Trappc6b Trafficking protein particle complex subunit 6B in Mus musculus

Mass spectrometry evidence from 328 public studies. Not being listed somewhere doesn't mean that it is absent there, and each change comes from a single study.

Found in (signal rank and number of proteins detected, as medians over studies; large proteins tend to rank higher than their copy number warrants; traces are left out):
peritoneal macrophages: #1500 of 6800 (1 study)
alveolar macrophages: #1100 of 4000 (1 study)
cultured microglia: #1600 of 7000 (1 study)
primary neurons: #1900 of 9200 (1 study)
liver sinusoidal endothelial cells: #1900 of 6500 (1 study)
visceral adipose tissue: #1900 of 6300 (2 studies, 1600 to 2100)
oocytes: #1500 of 3700 (3 studies, 1200 to 2200)
Hepa 1-6 cells: #1700 of 4500 (1 study)
subcutaneous adipose tissue: #2000 of 6200 (2 studies, 1500 to 2500)
splenic red pulp macrophages: #2000 of 6400 (1 study)
hypothalamus: #2000 of 6300 (5 studies, 1600 to 3100)
thalamus: #2400 of 8800 (1 study)
spinal cord stem cell cultures: #2200 of 7700 (1 study)
cerebellum: #2100 of 6600 (5 studies, 640 to 3400)
preosteoclasts: #2000 of 5600 (1 study)
kidney tubules: #2100 of 6100 (2 studies, 1900 to 2200)
dentate gyrus: #1800 of 4700 (1 study)
lung adenocarcinoma cells: #2000 of 5500 (1 study)
epididymal white adipose tissue: #2100 of 5500 (4 studies, 1900 to 2500)
corpus callosum: #2100 of 5100 (2 studies, 1900 to 2200)
embryonic cerebral cortex: #2300 of 6200 (2 studies, 1700 to 2900)
right atrium: #2200 of 5500 (2 studies, 1400 to 2900)
thoracic aorta: #2600 of 7900 (1 study)
left atrium: #2200 of 5300 (2 studies, 1400 to 2900)
MII oocytes: #2200 of 5200 (2 studies, 1600 to 2800)
spinal cord macrophages: #2800 of 8400 (1 study)
Hoxb8-derived macrophages: #2200 of 5100 (2 studies, 1900 to 2400)
prefrontal cortex: #2300 of 5600 (4 studies, 2200 to 3200)
sciatic nerve: #2600 of 7000 (3 studies, 2000 to 3200)
testis: #2400 of 5900 (7 studies, 1600 to 2700)
late 2-cell embryo: #2200 of 5200 (2 studies, 1800 to 2700)
thymus: #2800 of 7900 (2 studies, 2200 to 3300)
brown adipose tissue: #2300 of 5300 (6 studies, 870 to 4100)
BV-2 cells: #2800 of 8100 (1 study)
brain: #2400 of 5800 (31 studies, middle half 2000 to 2900)
lens fiber cells: #1500 of 2300 (1 study)
late 1-cell embryo: #2300 of 5200 (2 studies, 1800 to 2800)
round spermatids: #2500 of 6100 (2 studies, 2300 to 2700)
cortical cultures: #2100 of 4200 (1 study)
right ventricle: #2200 of 4900 (2 studies, 1600 to 2900)
spinal cord neural stem cells: #2400 of 5400 (1 study)
lung: #2600 of 6300 (12 studies, middle half 2300 to 2800)
mammary xenograft tumor (Homo sapiens with Mus musculus): #2900 of 8100 (1 study)
astrocytes: #2700 of 6800 (2 studies, 2400 to 3000)
marginal zone B cells: #2300 of 4900 (1 study)
splenic marginal zone B cells: #2300 of 4900 (1 study)
cytotoxic T cells: #2700 of 6800 (3 studies, 2700 to 3600)
cerebral cortex: #2700 of 6500 (10 studies, middle half 2400 to 3200)
C2C12 cells: #2800 of 7200 (1 study)
nucleus accumbens: #2500 of 5400 (1 study)
cardiomyocytes: #2600 of 5800 (2 studies, 2500 to 2600)
B16 cells: #2500 of 5600 (1 study)
cortical neurons: #2700 of 6500 (4 studies, 2100 to 4800)
pancreas: #3000 of 7900 (1 study)
cortical cultures (Mus musculus with Human alphaherpesvirus 1): #2200 of 4100 (1 study)
hippocampal graft (Homo sapiens with Mus musculus): #3000 of 7600 (1 study)
spermatocytes: #2900 of 7000 (1 study)
activated B cells: #3000 of 7800 (2 studies, 2800 to 3300)
full-grown oocytes: #2000 of 3400 (1 study)
gonadal white adipocytes: #3000 of 7600 (1 study)
retina: #2600 of 5400 (6 studies, 1400 to 4100)
hippocampus: #2500 of 4900 (23 studies, middle half 2100 to 2900)
microglia: #2800 of 6100 (8 studies, middle half 2400 to 3000)
glomeruli: #3500 of 9700 (1 study)
embryonic fibroblasts: #3100 of 7600 (6 studies, 2600 to 4600)
neural retina: #2800 of 6200 (2 studies, 2300 to 3300)
mast cells: #2900 of 6600 (1 study)
peripheral nerve: #2000 of 2900 (1 study)
lung neutrophils: #2400 of 4200 (1 study)
neuroblastoma tumor: #3300 of 8200 (2 studies, 2700 to 4000)
kidney: #2900 of 6200 (14 studies, middle half 2600 to 3200)
dorsal root ganglion: #3300 of 7900 (3 studies, 1700 to 3500)
lung fibroblasts: #3100 of 7100 (1 study)
bone marrow-derived macrophages: #3000 of 6300 (6 studies, 1200 to 4900)
striatum: #2800 of 5700 (7 studies, 2200 to 3200)
LLC cells: #2800 of 5500 (1 study)
diaphragm: #3000 of 6100 (1 study)
spleen B cells: #2900 of 5900 (2 studies, 2900 to 3000)
adipose tissue: #3100 of 6500 (1 study)
mixed forebrain culture: #2200 of 3300 (1 study)
calvaria: #2600 of 4600 (1 study)
GT1-7 cells: #2400 of 3700 (1 study)
lymph node T cells: #3300 of 7000 (1 study)
left ventricle: #2700 of 4900 (3 studies, 1400 to 2800)
heart: #2900 of 5500 (9 studies, middle half 2400 to 3100)
subcutaneous white adipose tissue: #3300 of 6900 (2 studies, 2600 to 4000)
blood basophils: #2400 of 3700 (1 study)
cortex: #3000 of 5400 (2 studies, 2900 to 3100)
aorta: #2800 of 4800 (1 study)
lung tumor: #3000 of 5500 (1 study)
forearm bone: #3200 of 6400 (1 study)
mIMCD3 cells: #3000 of 5400 (1 study)
dentate gyrus granule cell layer: #2500 of 3700 (1 study)
brain endothelial cells: #2700 of 4300 (3 studies, 1600 to 3300)
cortico-hippocampal neurons: #2500 of 3800 (1 study)
midbrain: #2900 of 5100 (1 study)
soleus muscle: #2900 of 5000 (2 studies, 2700 to 3100)
CD4+ T cells: #3500 of 7100 (6 studies, 2600 to 4900)
hippocampal CA pyramidal cell layer: #2500 of 3800 (1 study)
colon: #4100 of 9400 (2 studies, 3600 to 4500)
pelvis: #3300 of 6100 (1 study)
stomach: #3800 of 8000 (2 studies, 3600 to 3900)
MIN6 cells: #3900 of 8300 (1 study)
hematopoietic progenitor cells: #3400 of 6600 (1 study)
heart left ventricle: #2900 of 4600 (2 studies, 2400 to 3300)
iKras PDAC cells: #3000 of 5100 (1 study)
ovary: #3300 of 5900 (1 study)
skeletal muscle: #3500 of 6500 (3 studies, 3100 to 4400)
B cells: #3500 of 6800 (2 studies, 2900 to 4200)
pancreatic islets: #4000 of 8400 (3 studies, 2400 to 4600)
glomerular endothelial cells: #2700 of 4000 (1 study)
pancreatic cancer organoids: #3100 of 5100 (1 study)
Hoxb8-derived neutrophils: #2700 of 3900 (1 study)
glomerulus: #2800 of 4200 (1 study)
spleen: #4000 of 8200 (6 studies, 3300 to 4500)
MutuDC cells: #3600 of 6400 (1 study)
IMG microglial cells: #3900 of 7700 (2 studies)
liver: #3700 of 6900 (22 studies, middle half 3200 to 4200)
γδT17 cells: #3500 of 6100 (1 study)
pancreatic epithelial cells: #3300 of 5400 (1 study)
anterior presomitic mesoderm: #3900 of 7500 (1 study)
Neuro-2a cells: #3800 of 7200 (2 studies, 3600 to 4100)
femur: #3600 of 6200 (1 study)
spermatogonia: #3900 of 7300 (1 study)
somites: #3900 of 7500 (1 study)
bEnd.3 cells: #3400 of 5300 (2 studies, 3300 to 3400)
pericytes: #3300 of 5000 (1 study)
macrophages: #3400 of 5500 (2 studies, 3200 to 3600)
embryo head: #4000 of 7400 (1 study)
NIH-3T3 cells: #3800 of 6800 (2 studies, 3500 to 4100)
hippocampal neurons: #4000 of 7300 (2 studies, 3300 to 4600)
CD8+ T cells: #3900 of 6900 (8 studies, middle half 2700 to 4200)
kidney glomerulus: #4400 of 8800 (1 study)
cancer-associated fibroblasts: #3500 of 5500 (1 study)
fibroblasts: #3800 of 6400 (2 studies, 3300 to 4300)
MH22a cells: #3900 of 6300 (1 study)
skin fibroblasts: #3600 of 5400 (1 study)
embryonic stem cells: #4200 of 7200 (6 studies, 2600 to 4900)
T cells: #4300 of 7400 (1 study)
cardiac outflow tract: #3900 of 6200 (1 study)
posterior presomitic mesoderm: #4300 of 7400 (1 study)
J774A.1 cells: #3900 of 5900 (1 study)
tenocytes: #4000 of 6200 (1 study)
hepatocytes: #4400 of 7700 (2 studies, 4300 to 4500)
leukemia stem cells: #3900 of 6100 (2 studies, 2400 to 5500)
RAW264.7 cells: #4000 of 6200 (1 study)
B16-F10 cells: #4500 of 7400 (1 study)
E0771 cells: #4000 of 6000 (1 study)
hepatoma cells: #4800 of 8600 (1 study)
Th17 cells: #4100 of 6000 (1 study)
forebrain: #4600 of 7600 (1 study)
immortalized bone marrow-derived macrophages: #4300 of 6300 (1 study)
colon epithelial cells: #4700 of 7300 (2 studies, 4700 to 4800)
intestine: #4900 of 7800 (2 studies, 4600 to 5300)
Th2 cells: #4700 of 7100 (1 study)
intestinal epithelial cells: #5000 of 7300 (1 study)
podocytes: #5100 of 7400 (1 study)

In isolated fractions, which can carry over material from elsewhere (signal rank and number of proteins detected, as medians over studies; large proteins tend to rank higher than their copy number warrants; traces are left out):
cortical neuron neurites, neurites: #700 of 4500 (1 study)
hippocampus, cytosol: #1200 of 7800 (1 study)
cerebral cortex, cytosol: #1300 of 8200 (1 study)
brain, extracellular vesicles: #940 of 3700 (1 study)
cortical neuron soma, soma: #1200 of 5800 (1 study)
cerebral cortex, synaptosomes: #1800 of 8100 (1 study)
hippocampus, synaptosomes: #1900 of 8100 (1 study)
bone marrow, cytoplasm: #2000 of 8000 (1 study)
brain microvessels, microvascular fragments: #2400 of 9100 (1 study)

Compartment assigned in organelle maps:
cytoplasm (UniProt gives Golgi and endoplasmic reticulum): liver

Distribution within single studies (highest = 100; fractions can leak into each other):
cultured microglia 100, BV-2 cells 41, microglia 25
brain 100, kidney 69, liver 48
dorsal spinal cord 100, sciatic nerve 64, dorsal root ganglion 62
fractions of neural stem cells: cytosol 100, whole 63, nucleus 32
fractions of 4T1 cells: large extracellular vesicles 100, blebbisomes 84, 2800 g pellet 74, small extracellular vesicles 62, down to motile vesicles 32

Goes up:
neutrophils differentiated from mouse Hoxb8 cells for 4 days vs mouse Hoxb8 cell-derived progenitors, before differentiation; day 4 neutrophils vs day 0 progenitors, control cells: 2.1-fold (n=3)
mouse kidney medullary (KM) cells; ethanol vs untreated, in wild-type cells: quantified only in WT EtOH (n=3)
cytoplasmic fraction of livers from 3-month-old C57BL/6 mice; hepatocyte-specific Atg7 knockout vs control: 2.1-fold
cytoplasmic fraction of livers from 3-month-old C57BL/6 mice; hepatocyte Atg7 knockout with p62 S351A vs control: 1.9-fold
mouse NIH/3T3 fibroblasts; cycloheximide vs control: 1.9-fold (n=4)
testis of 21-month-old male C57BL/6J mice; young plasma sEV injection vs PBS injection: 1.7-fold (n=4)

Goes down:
primary B cells from mouse lymph nodes, activated in culture; LPS + IL-4 stimulation vs naive: 3.7-fold (n=3)
B cells purified from lymph nodes of adult C57BL/6 mice; anti-CD40 + IL-4 (40 h) vs naive: 1.5-fold (n=3)
B cells purified from lymph nodes of adult C57BL/6 mice; anti-IgM (40 h) vs naive: 1.8-fold (n=3)
B cells purified from lymph nodes of adult C57BL/6 mice; anti-IgM + anti-CD40 (40 h) vs naive: 1.9-fold (n=3)
B cells purified from lymph nodes of adult C57BL/6 mice; anti-IgM + anti-CD40 + IL-4 (40 h) vs naive: 1.6-fold (n=3)
B cells purified from lymph nodes of adult C57BL/6 mice; anti-IgM + IL-4 (40 h) vs naive: 1.7-fold (n=3)
CD8+ T cells from wild-type mice; CD3/CD28 stimulation for 48 h vs not stimulated, Foxk1 knockout: 1.6-fold (n=4)
EpCAM+ colonic epithelial cells sorted from distal colon of C57BL/6 mice; wild-type C. rodentium-attached cells (6 dpi) vs uninfected: 1.4-fold (n=3)
EpCAM+ colonic epithelial cells sorted from distal colon of C57BL/6 mice; CRM12 C. rodentium-attached cells (6 dpi) vs uninfected: 1.3-fold (n=3)
immortalized mouse embryonic fibroblasts; Lonp1 siRNA knockdown vs non-targeting siRNA, both in Clpp knockout cells: quantified only in CLPP KO (n=3)
mouse E14Tg2a embryonic stem cells; epiblast-like stem cells (72 h) vs 2iL ground state: quantified only in 2iL ground state (n=3)
mouse E14Tg2a embryonic stem cells; 2iL to serum/LIF for 1 day vs 2iL: quantified only in 2iL ground state (n=3)
intestinal epithelial cells isolated from the colon of mice; wild-type Citrobacter rodentium infection vs uninfected: 1.6-fold (n=2)

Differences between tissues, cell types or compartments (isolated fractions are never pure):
extracellular vesicles from mouse 4T1 breast cancer cells; MoVes vs small EVs: 1.6-fold lower (n=3)
extracellular vesicles from mouse 4T1 breast cancer cells; MoVes vs large EVs: 3.3-fold lower (n=3)
Mus musculus; dorsal spinal cord vs dorsal root ganglia: 1.6-fold higher (n=6)
Mus musculus; kidney vs brain: 1.5-fold lower (n=2)
Mus musculus nuclear extract; kidney vs liver, ZT4: 2.8-fold higher (n=3)
Mus musculus nuclear extract; kidney vs liver, ZT7: 1.7-fold higher (n=3)
Mus musculus nuclear extract; kidney vs liver, ZT10: 2.1-fold higher (n=3)
Mus musculus; liver vs brain: 2.1-fold lower (n=2)
Mus musculus nuclear extract; lung vs liver, ZT7: 2.2-fold higher (n=3)
Mus musculus nuclear extract; lung vs liver, ZT10: 2.5-fold higher (n=3)
mouse neural stem cells; nucleus vs whole cell input: 1.9-fold lower (n=4)
mouse neural stem cells; nucleus vs cytosol: 3.1-fold lower (n=4)